Cln6 CLN6, transmembrane ER protein, Rattus norvegicus

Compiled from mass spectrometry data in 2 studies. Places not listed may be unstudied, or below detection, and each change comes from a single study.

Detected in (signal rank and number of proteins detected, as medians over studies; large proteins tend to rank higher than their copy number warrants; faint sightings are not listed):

* bone marrow mesenchymal stromal cells | no. 4400 of 7300 (1 study)

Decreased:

* 3 days of differentiation vs undifferentiated myoblasts, in membrane-enriched fraction of rat L6 myoblast cell line differentiated into myotubes: 1.6-fold (n=3)
* 7-day myotubes vs undifferentiated myoblasts, in membrane-enriched fraction of rat L6 myoblast cell line differentiated into myotubes: 1.7-fold (n=3)